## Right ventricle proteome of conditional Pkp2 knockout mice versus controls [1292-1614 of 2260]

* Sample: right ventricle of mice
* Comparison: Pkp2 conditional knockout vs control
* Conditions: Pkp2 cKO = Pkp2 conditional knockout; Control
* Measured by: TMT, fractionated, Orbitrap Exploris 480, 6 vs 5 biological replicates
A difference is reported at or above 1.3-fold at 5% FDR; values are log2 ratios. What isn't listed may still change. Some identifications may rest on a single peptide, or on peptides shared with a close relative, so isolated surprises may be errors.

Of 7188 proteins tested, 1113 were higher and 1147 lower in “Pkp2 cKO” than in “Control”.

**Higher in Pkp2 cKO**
Dolichyl-diphosphooligosaccharide--protein glycosyltransferase subunit STT3A (Stt3a): +0.5, q=0.002; Polyadenylate-binding protein-interacting protein 2 (Paip2): +0.5, q=0.02; Guanine deaminase (Gda): +0.5, q=0.007; Leucine-rich repeat-containing protein 25 (Lrrc25): +0.5, q=0.01; Leukosialin (Spn): +0.5, q=0.02; Serine/threonine-protein phosphatase PP1-gamma catalytic subunit (Ppp1cc): +0.5, q=0.03; CDK-activating kinase assembly factor MAT1 (Mnat1): +0.5, q=0.005; G protein-coupled receptor kinase 5 (Grk5): +0.5, q=0.001; Histone-lysine N-methyltransferase NSD3 (Nsd3): +0.5, q=0.002; SH3 domain-binding protein 1 (Sh3bp1): +0.5, q=0.0005.
Gasdermin-D (Gsdmd): +0.5, q=0.0003; ADP-sugar pyrophosphatase (Nudt5): +0.5, q=0.02; Thromboxane-A synthase (Tbxas1): +0.5, q=0.001; Splicing factor 1 (Sf1): +0.5, q=0.001; WD repeat and FYVE domain-containing protein 2 (Wdfy2): +0.5, q=0.005; Large ribosomal subunit protein uL23 (Rpl23a): +0.5, q=0.05; Diacylglycerol lipase-beta (Daglb): +0.5, q=0.006; HIRA-interacting protein 3 (Hirip3): +0.5, q=0.04; Large ribosomal subunit protein P1 (Rplp1): +0.5, q=0.0003; Histone-binding protein RBBP4 (Rbbp4): +0.5, q=0.001.
Dr1-associated corepressor (Drap1): +0.5, q=0.02; Protein DEK (Dek): +0.5, q=0.002; Jupiter microtubule associated homolog 2 (Jpt2): +0.5, q=0.002; Dynein light chain 1, cytoplasmic (Dynll1): +0.5, q=0.001; CYFIP-related Rac1 interactor B (Cyrib): +0.5, q=0.0006; U2 small nuclear ribonucleoprotein B'' (Snrpb2): +0.5, q=0.002; Rho GDP-dissociation inhibitor 1 (Arhgdia): +0.5, q=0.01; 55 kDa erythrocyte membrane protein (Mpp1): +0.5, q=0.0004; Pleiotropic regulator 1 (Plrg1): +0.5, q=0.01; U2 small nuclear ribonucleoprotein A' (Snrpa1): +0.5, q=0.0007.
Large ribosomal subunit protein uL18 (Rpl5): +0.5, q=0.01; Adaptin ear-binding coat-associated protein 2 (Necap2): +0.5, q=0.002; H-2 class II histocompatibility antigen, A beta chain (H2-Ab1): +0.5, q=0.0004; Inositol 1,4,5-triphosphate receptor associated 2 (Irag2): +0.5, q=0.02; Tyrosine-protein phosphatase non-receptor type substrate 1 (Sirpa): +0.5, q=0.0006; ADP-ribosylation factor-like protein 8A (Arl8a): +0.5, q=0.02; Desmin (Des): +0.5, q=0.0004; Glycogen phosphorylase, liver form (Pygl): +0.5, q=0.002; Inositol polyphosphate 5-phosphatase OCRL (Ocrl): +0.5, q=0.01; Calnexin (Canx): +0.5, q=0.05.
Xin actin-binding repeat-containing protein 2 (Xirp2): +0.5, q=0.001; Ankycorbin (Rai14): +0.5, q=0.0003; TBC1 domain family member 2B (Tbc1d2b): +0.5, q=0.0003; Twinfilin-1 (Twf1): +0.5, q=0.0009; Large ribosomal subunit protein eL33 (Rpl35a): +0.5, q=0.002; Prostacyclin synthase (Ptgis): +0.5, q=0.001; Tyrosine-protein kinase CSK (Csk): +0.5, q=0.0002; Nucleolin (Ncl): +0.5, q=0.002; DNA replication licensing factor MCM5 (Mcm5): +0.5, q=0.002; Multifunctional procollagen lysine hydroxylase and glycosyltransferase LH3 (Plod3): +0.5, q=0.0003.
Kinesin light chain 1 (Klc1): +0.5, q=0.003; Cholesin (Chlsn): +0.5, q=0.001; Gamma-parvin (Parvg): +0.5, q=0.001; Serpin B8 (Serpinb8): +0.5, q=0.001; Prolyl 4-hydroxylase subunit alpha-2 (P4ha2): +0.5, q=0.0004; General transcription factor IIE subunit 2 (Gtf2e2): +0.5, q=0.01; Unconventional myosin-Ic (Myo1c): +0.5, q=0.003; U2 snRNP-associated SURP motif-containing protein (U2surp): +0.5, q=0.0005; Splicing factor 3B subunit 5 (Sf3b5): +0.5, q=0.0006; Eukaryotic translation initiation factor 1A, X-chromosomal (Eif1ax): +0.5, q=0.004.
Eukaryotic translation initiation factor 2 subunit 2 (Eif2s2): +0.5, q=0.02; G1/S-specific cyclin-D1 (Ccnd1): +0.5, q=0.008; Regulator of G-protein signaling 19 (Rgs19): +0.5, q=0.003; Thioredoxin domain-containing protein 12 (Txndc12): +0.5, q=0.0005; Protein YIPF4 (Yipf4): +0.5, q=0.003; Beta-arrestin-1 (Arrb1): +0.5, q=0.006; Protein XRP2 (Rp2): +0.5, q=0.001; Cytoplasmic 60S subunit biogenesis factor ZNF622 (Znf622): +0.5, q=0.005; Shugoshin 2A (Sgo2a): +0.5, q=0.007; Astrocytic phosphoprotein PEA-15 (Pea15): +0.5, q=0.0009.
PDZ and LIM domain protein 7 (Pdlim7): +0.5, q=0.001; Amyloid-beta precursor protein (App): +0.5, q=0.0007; Large ribosomal subunit protein eL31 (Rpl31): +0.5, q=0.002; Platelet factor 4 (Pf4): +0.5, q=0.02; Atlastin-3 (Atl3): +0.5, q=0.002; Myb-binding protein 1A (Mybbp1a): +0.5, q=0.001; RNA-binding protein 7 (Rbm7): +0.5, q=0.004; E3 ubiquitin-protein ligase TRIM56 (Trim56): +0.5, q=0.0009; Retinoblastoma-binding protein 5 (Rbbp5): +0.5, q=0.03; Myosin-9 (Myh9): +0.5, q=0.009.
Tartrate-resistant acid phosphatase type 5 (Acp5): +0.5, q=0.01; Dedicator of cytokinesis protein 11 (Dock11): +0.5, q=0.0003; Nuclear pore complex protein Nup88 (Nup88): +0.5, q=0.001; Receptor-type tyrosine-protein phosphatase eta (Ptprj): +0.5, q=0.001; Glycolipid transfer protein (Gltp): +0.5, q=0.002; Annexin A3 (Anxa3): +0.5, q=0.0003; Aminopeptidase N (Anpep): +0.5, q=0.001; Matrix Gla protein (Mgp): +0.5, q=0.006; Protein unc-93 homolog B1 (Unc93b1): +0.5, q=0.001; Docking protein 1 (Dok1): +0.5, q=0.01.
DNA mismatch repair protein Msh6 (Msh6): +0.5, q=0.02; Adenomatous polyposis coli protein (Apc): +0.5, q=0.007; Pyrroline-5-carboxylate reductase 2 (Pycr2): +0.5, q=0.003; RNA-binding protein 39 (Rbm39): +0.5, q=0.006; Protein BRICK1 (Brk1): +0.5, q=0.02; Inhibitor of nuclear factor kappa-B kinase-interacting protein (Ikbip): +0.5, q=0.0007; Acylcarnitine hydrolase (Ces2c): +0.5, q=0.04; Rho-related GTP-binding protein RhoG (Rhog): +0.5, q=0.0008; Myelin basic protein (Mbp): +0.5, q=0.01; Small ribosomal subunit protein eS25 (Rps25): +0.5, q=0.0006.
Small ribosomal subunit protein uS8 (Rps15a): +0.5, q=0.009; Carboxylesterase 1C (Ces1c): +0.5, q=0.001; Cytosolic phospholipase A2 (Pla2g4a): +0.5, q=0.002; 5'(3')-deoxyribonucleotidase, cytosolic type (Nt5c): +0.5, q=0.001; Collagen alpha-1(XII) chain (Col12a1): +0.5, q=0.0008; Formin-binding protein 1 (Fnbp1): +0.5, q=0.001; ATP-dependent RNA helicase A (Dhx9): +0.5, q=0.0002; Tubulin beta-2A chain (Tubb2a): +0.5, q=0.002; UPF0561 protein C2orf68 homolog (Q149G0): +0.5, q=0.006; Prolow-density lipoprotein receptor-related protein 1 (Lrp1): +0.5, q=0.0009.
Hepatoma-derived growth factor (Hdgf): +0.5, q=0.01; Exocyst complex component 6B (Exoc6b): +0.5, q=0.003; Septin-7 (Septin7): +0.5, q=0.003; Microtubule-associated protein 1A (Map1a): +0.5, q=0.0009; Heat shock factor-binding protein 1 (Hsbp1): +0.5, q=0.008; Dolichyl-diphosphooligosaccharide--protein glycosyltransferase subunit 2 (Rpn2): +0.5, q=0.002; MORC family CW-type zinc finger protein 3 (Morc3): +0.5, q=0.001; Telomerase RNA component interacting RNase (Trir): +0.5, q=0.005; Testin (Tes): +0.5, q=0.002; Bromodomain-containing protein 2 (Brd2): +0.5, q=0.004.
Synaptic vesicle membrane protein VAT-1 homolog (Vat1): +0.5, q=0.0008; Girdin (Ccdc88a): +0.5, q=0.001; ER membrane protein complex subunit 9 (Emc9): +0.5, q=0.01; DNA polymerase epsilon subunit 3 (Pole3): +0.5, q=0.003; Glutamine--fructose-6-phosphate aminotransferase [isomerizing] 2 (Gfpt2): +0.5, q=0.0004; U6 snRNA-associated Sm-like protein LSm6 (Lsm6): +0.5, q=0.0009; Histone H2A type 1-P (Hist1h2ap): +0.5, q=0.004; MORF4 family-associated protein 1 (Mrfap1): +0.5, q=0.02; Ceruloplasmin (Cp): +0.5, q=0.001; Pseudouridylate synthase 7 homolog (Pus7): +0.5, q=0.003.
FYN-binding protein 1 (Fyb1): +0.5, q=0.001; Signal transducer and activator of transcription 2 (Stat2): +0.5, q=0.002; RNA-binding motif, single-stranded-interacting protein 1 (Rbms1): +0.5, q=0.003; Serine/threonine-protein kinase PAK 2 (Pak2): +0.5, q=0.002; Small ribosomal subunit protein eS10 (Rps10): +0.5, q=0.0006; ELAV-like protein 1 (Elavl1): +0.5, q=0.0004; Coatomer subunit beta' (Copb2): +0.5, q=0.002; Serine/threonine-protein kinase 4 (Stk4): +0.5, q=0.003; Receptor-interacting serine/threonine-protein kinase 1 (Ripk1): +0.5, q=0.003; Diacylglycerol O-acyltransferase 1 (Dgat1): +0.5, q=0.001.
Runt-related transcription factor 1 (Runx1): +0.5, q=0.03; Ankyrin repeat domain-containing protein 1 (Ankrd1): +0.5, q=0.0006; Clathrin heavy chain 1 (Cltc): +0.5, q=0.003; Amino acid transporter heavy chain SLC3A2 (Slc3a2): +0.5, q=0.002; Bcl-2-associated transcription factor 1 (Bclaf1): +0.5, q=0.0002; Protein IMPACT (Impact): +0.5, q=0.03; Proliferation marker protein Ki-67 (Mki67): +0.5, q=0.03; Probable RNA-binding protein 19 (Rbm19): +0.5, q=0.02; Dynactin subunit 5 (Dctn5): +0.5, q=0.01; Aldo-keto reductase family 1 member A1 (Akr1a1): +0.5, q=0.0004.
Transmembrane 9 superfamily member 3 (Tm9sf3): +0.5, q=0.01; Torsin-4A (Tor4a): +0.5, q=0.005; Lamin-B1 (Lmnb1): +0.5, q=0.001; Transcription factor JunB (Junb): +0.5, q=0.01; Actin-related protein 2/3 complex subunit 2 (Arpc2): +0.5, q=0.004; AP-1 complex subunit gamma-like 2 (Ap1g2): +0.5, q=0.04; Chitobiosyldiphosphodolichol beta-mannosyltransferase (Alg1): +0.5, q=0.02; Cyclin-dependent kinase 1 (Cdk1): +0.5, q=0.005; Inter-alpha-trypsin inhibitor heavy chain H3 (Itih3): +0.5, q=0.004; Eosinophil cationic protein 1 (Ear1): +0.5, q=0.004.
Argininosuccinate lyase (Asl): +0.5, q=0.0005; Fragile X messenger ribonucleoprotein 1 (Fmr1): +0.5, q=0.002.

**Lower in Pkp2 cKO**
Thioredoxin-dependent peroxide reductase, mitochondrial (Prdx3): -0.6, q=0.0009; Peroxiredoxin-5, mitochondrial (Prdx5): -0.6, q=0.0006; WD repeat-containing protein 47 (Wdr47): -0.6, q=0.02; Large ribosomal subunit protein mL65 (Mrps30): -0.6, q=0.0004; Small ribosomal subunit protein mS29 (Dap3): -0.6, q=0.001; HIG1 domain family member 1A, mitochondrial (Higd1a): -0.6, q=0.02; Prostamide/prostaglandin F synthase (Prxl2b): -0.6, q=0.001; Mitochondrial carrier homolog 2 (Mtch2): -0.6, q=0.0005; Large ribosomal subunit protein mL51 (Mrpl51): -0.6, q=0.007; Glucose-fructose oxidoreductase domain-containing protein 1 (Gfod1): -0.6, q=0.02; STE20/SPS1-related proline-alanine-rich protein kinase (Stk39): -0.6, q=0.0003; Deoxyribonuclease TATDN1 (Tatdn1): -0.6, q=0.0007; Bifunctional peptidase and (3S)-lysyl hydroxylase Jmjd7 (Jmjd7): -0.6, q=0.004; rRNA methyltransferase 3, mitochondrial (Mrm3): -0.6, q=0.04; RNA binding protein fox-1 homolog 2 (Rbfox2): -0.6, q=0.006; Leucine-rich PPR motif-containing protein, mitochondrial (Lrpprc): -0.6, q=0.0007; Secernin-2 (Scrn2): -0.6, q=0.0004; Large ribosomal subunit protein mL37 (Mrpl37): -0.6, q=0.0003.
Desmoglein-2 (Dsg2): -0.6, q=0.001; Adenylosuccinate synthetase isozyme 1 (Adss1): -0.6, q=0.0002; Prostaglandin E synthase 2 (Ptges2): -0.6, q=0.0002; A-kinase anchor protein 1, mitochondrial (Akap1): -0.6, q=0.002; Mitochondrial import inner membrane translocase subunit Tim8 B (Timm8b): -0.6, q=0.002; Superoxide dismutase [Mn], mitochondrial (Sod2): -0.6, q=0.008; Glutathione S-transferase A3 (Gsta3): -0.6, q=0.0002; Small ribosomal subunit protein mS34 (Mrps34): -0.6, q=0.002; Mitochondrial thiamine pyrophosphate carrier (Slc25a19): -0.5, q=0.001; Aflatoxin B1 aldehyde reductase member 2 (Akr7a2): -0.5, q=0.0006; Protein preY, mitochondrial (Pyurf): -0.5, q=0.0008; Zinc finger and BTB domain-containing protein 20 (Zbtb20): -0.5, q=0.02; RNA-binding protein 38 (Rbm38): -0.5, q=0.003; Trans-1,2-dihydrobenzene-1,2-diol dehydrogenase (Dhdh): -0.5, q=0.0003; Guanine nucleotide-binding protein subunit beta-5 (Gnb5): -0.5, q=0.01; Telethonin (Tcap): -0.5, q=0.006; Serine hydrolase BPHL (Bphl): -0.5, q=0.003; Cytochrome c oxidase assembly factor 6 homolog (Coa6): -0.5, q=0.002.
Gap junction alpha-1 protein (Gja1): -0.5, q=0.002; Nicotinamide phosphoribosyltransferase (Nampt): -0.5, q=0.0005; Trimeric intracellular cation channel type A (Tmem38a): -0.5, q=0.04; Caveolin-2 (Cav2): -0.5, q=0.01; Tripartite motif-containing protein 54 (Trim54): -0.5, q=0.0003; Diablo IAP-binding mitochondrial protein (Diablo): -0.5, q=0.002; Fructose-2,6-bisphosphatase TIGAR (Tigar): -0.5, q=0.0002; Ankyrin repeat and SOCS box protein 10 (Asb10): -0.5, q=0.006; Putative mitochondrial transporter UCP3 (Ucp3): -0.5, q=0.001; ATP-dependent RNA helicase SUPV3L1, mitochondrial (Supv3l1): -0.5, q=0.0005; Large ribosomal subunit protein uL22m (Mrpl22): -0.5, q=0.0008; (Lyso)-N-acylphosphatidylethanolamine lipase (Abhd4): -0.5, q=0.004; Methylcrotonoyl-CoA carboxylase subunit alpha, mitochondrial (Mccc1): -0.5, q=0.0004; Myeloid differentiation primary response protein MyD88 (Myd88): -0.5, q=0.002; Stress-70 protein, mitochondrial (Hspa9): -0.5, q=0.001; Adrenodoxin, mitochondrial (Fdx1): -0.5, q=0.0008; Alpha-sarcoglycan (Sgca): -0.5, q=0.01; Large ribosomal subunit protein mL53 (Mrpl53): -0.5, q=0.001.
Secretogranin-1 (Chgb): -0.5, q=0.04; Nucleoside diphosphate-linked moiety X motif 6 (Nudt6): -0.5, q=0.003; VPS10 domain-containing receptor SorCS2 (Sorcs2): -0.5, q=0.001; MTRF1L release factor glutamine methyltransferase (Hemk1): -0.5, q=0.03; Transmembrane protein 11, mitochondrial (Tmem11): -0.5, q=0.0003; Calcium-independent phospholipase A2-gamma (Pnpla8): -0.5, q=0.0006; SH2 domain-containing protein 4A (Sh2d4a): -0.5, q=0.004; Caveolae-associated protein 4 (Cavin4): -0.5, q=0.002; BolA-like protein 3 (Bola3): -0.5, q=0.002; Migration and invasion enhancer 1 (Mien1): -0.5, q=0.0002; Tubulin polymerization-promoting protein (Tppp): -0.5, q=0.002; Ig heavy chain V region 345 (P18526): -0.5, q=0.03; Leucine-rich repeat neuronal protein 4 (Lrrn4): -0.5, q=0.005; Sarcalumenin (Srl): -0.5, q=0.007; Adenylosuccinate lyase (Adsl): -0.5, q=0.0002; Isochorismatase domain-containing protein 1 (Isoc1): -0.5, q=0.0002; Small ribosomal subunit protein uS12m (Mrps12): -0.5, q=0.001; Serine/threonine-protein phosphatase 6 regulatory subunit 2 (Ppp6r2): -0.5, q=0.002.
Ribosome-recycling factor, mitochondrial (Mrrf): -0.5, q=0.003; Perilipin-3 (Plin3): -0.5, q=0.0003; LETM1 domain-containing protein 1 (Letmd1): -0.5, q=0.01; Small ribosomal subunit protein mS22 (Mrps22): -0.5, q=0.0006; rRNA methyltransferase 2, mitochondrial (Mrm2): -0.5, q=0.004; DnaJ homolog subfamily A member 3, mitochondrial (Dnaja3): -0.5, q=0.0009; LIM domain-binding protein 3 (Ldb3): -0.5, q=0.0006; Mitochondrial nicotinamide adenine dinucleotide transporter SLC25A51 (Slc25a51): -0.5, q=0.0008; Large ribosomal subunit protein mL49 (Mrpl49): -0.5, q=0.001; Calsequestrin-2 (Casq2): -0.5, q=0.02; Dystrobrevin alpha (Dtna): -0.5, q=0.0003; Ephrin type-A receptor 4 (Epha4): -0.5, q=0.02; 3'-5' RNA helicase YTHDC2 (Ythdc2): -0.5, q=0.02; NLR family member X1 (Nlrx1): -0.5, q=0.0004; DNA-directed RNA polymerases I and III subunit RPAC1 (Polr1c): -0.5, q=0.04; NFU1 iron-sulfur cluster scaffold homolog, mitochondrial (Nfu1): -0.5, q=0.002; SPRY domain-containing protein 4 (Spryd4): -0.5, q=0.005; Mth938 domain-containing protein (Aamdc): -0.5, q=0.0005.
Tetratricopeptide repeat protein 7B (Ttc7b): -0.5, q=0.004; Cytosolic 5'-nucleotidase 3A (Nt5c3a): -0.5, q=0.007; m-AAA protease-interacting protein 1, mitochondrial (Maip1): -0.5, q=0.0004; Glycerol-3-phosphate dehydrogenase 1-like protein (Gpd1l): -0.5, q=0.001; Kynurenine--oxoglutarate transaminase 1 (Kyat1): -0.5, q=0.0003; Methyltransferase HEMK2 (Hemk2): -0.5, q=0.02; Prostaglandin reductase 2 (Ptgr2): -0.5, q=0.0005; Glycerol kinase (Gk): -0.5, q=0.007; Large ribosomal subunit protein mL41 (Mrpl41): -0.5, q=0.001; Protein unc-45 homolog B (Unc45b): -0.5, q=0.0003; Dynein light chain 2, cytoplasmic (Dynll2): -0.5, q=0.0007; Phosphopantothenate--cysteine ligase (Ppcs): -0.5, q=0.002; Oxysterol-binding protein 2 (Osbp2): -0.5, q=0.02; Ras-related protein Rab-28 (Rab28): -0.5, q=0.006; PHD finger protein 10 (Phf10): -0.5, q=0.01; Ubiquitin-like protein 3 (Ubl3): -0.5, q=0.008; Serine/threonine-protein kinase WNK2 (Wnk2): -0.5, q=0.001; Coiled-coil domain-containing protein 127 (Ccdc127): -0.5, q=0.007.
NAD-dependent protein deacetylase sirtuin-3 (Sirt3): -0.5, q=0.01; Oxysterol-binding protein-related protein 6 (Osbpl6): -0.5, q=0.02; Glycerol-3-phosphate dehydrogenase [NAD(+)], cytoplasmic (Gpd1): -0.5, q=0.004; Alpha-aminoadipic semialdehyde dehydrogenase (Aldh7a1): -0.5, q=0.0004; Protein YIPF6 (Yipf6): -0.5, q=0.02; Haloacid dehalogenase-like hydrolase domain-containing 5 (Hdhd5): -0.5, q=0.005; Very-long-chain (3R)-3-hydroxyacyl-CoA dehydratase 3 (Hacd3): -0.5, q=0.001; Mitochondrial genome maintenance exonuclease 1 (Mgme1): -0.5, q=0.002; Galactose mutarotase (Galm): -0.5, q=0.03; Growth hormone-inducible transmembrane protein (Ghitm): -0.5, q=0.003; Dehydrogenase/reductase SDR family member 4 (Dhrs4): -0.5, q=0.007; Protoheme IX farnesyltransferase, mitochondrial (Cox10): -0.5, q=0.006; NEDD4-binding protein 1 (N4bp1): -0.5, q=0.01; Synaptic plasticity regulator PANTS (Q3U595): -0.5, q=0.03; FERM, ARHGEF and pleckstrin domain-containing protein 2 (Farp2): -0.5, q=0.02; Lipoprotein lipase (Lpl): -0.5, q=0.001; Hydroxymethylglutaryl-CoA lyase, mitochondrial (Hmgcl): -0.5, q=0.001; NADH dehydrogenase [ubiquinone] 1 alpha subcomplex assembly factor 8 (Ndufaf8): -0.5, q=0.02.
6-pyruvoyl tetrahydrobiopterin synthase (Pts): -0.5, q=0.0006; Large ribosomal subunit protein uL29m (Mrpl47): -0.5, q=0.0003; Methylthioribulose-1-phosphate dehydratase (Apip): -0.5, q=0.0006; Translational activator of cytochrome c oxidase 1 (Taco1): -0.5, q=0.0005; O-phosphoseryl-tRNA(Sec) selenium transferase (Sepsecs): -0.5, q=0.01; OCIA domain-containing protein 1 (Ociad1): -0.5, q=0.0005; Complexin-2 (Cplx2): -0.5, q=0.01; NADPH-dependent 3-demethoxyubiquinone 3-hydroxylase, mitochondrial (Coq7): -0.5, q=0.001; Vacuolar fusion protein MON1 homolog A (Mon1a): -0.5, q=0.04; KxDL motif-containing protein 1 (Kxd1): -0.5, q=0.01; Serine/threonine-protein phosphatase 2A 56 kDa regulatory subunit alpha isoform (Ppp2r5a): -0.5, q=0.0002; NADH dehydrogenase [ubiquinone] 1 alpha subcomplex assembly factor 4 (Ndufaf4): -0.5, q=0.01; E3 ubiquitin-protein ligase TRIM65 (Trim65): -0.5, q=0.02; Exosome complex component RRP41 (Exosc4): -0.5, q=0.01; Bystin (Bysl): -0.5, q=0.02; Serine/threonine-protein kinase OSR1 (Oxsr1): -0.5, q=0.0003; Citramalyl-CoA lyase, mitochondrial (Clybl): -0.5, q=0.003; Protein SCO1 homolog, mitochondrial (Sco1): -0.5, q=0.0004.
Mitochondrial-processing peptidase subunit beta (Pmpcb): -0.5, q=0.0003; Ubiquitin carboxyl-terminal hydrolase 33 (Usp33): -0.5, q=0.005; SH3 domain-binding protein 5-like (Sh3bp5l): -0.5, q=0.006; Protein Hook homolog 1 (Hook1): -0.5, q=0.0003; Glyceraldehyde-3-phosphate dehydrogenase (Gapdh): -0.5, q=0.0009; DNA polymerase delta subunit 2 (Pold2): -0.5, q=0.007; Uncharacterized protein C15orf61 homolog (Q0VG49): -0.5, q=0.003; Bifunctional epoxide hydrolase 2 (Ephx2): -0.5, q=0.002; LYR motif-containing protein 2 (Lyrm2): -0.5, q=0.01; Major facilitator superfamily domain-containing protein 10 (Mfsd10): -0.5, q=0.009; Large ribosomal subunit protein mL46 (Mrpl46): -0.5, q=0.0003; Trans-2,3-enoyl-CoA reductase-like (Tecrl): -0.5, q=0.0003; Coiled-coil domain-containing protein 90B, mitochondrial (Ccdc90b): -0.5, q=0.0005; Evolutionarily conserved signaling intermediate in Toll pathway, mitochondrial (Ecsit): -0.5, q=0.0003; Actin filament-associated protein 1-like 1 (Afap1l1): -0.5, q=0.01; Popeye domain-containing protein 1 (Popdc1): -0.5, q=0.0007; Rho family-interacting cell polarization regulator 1 (Ripor1): -0.5, q=0.02.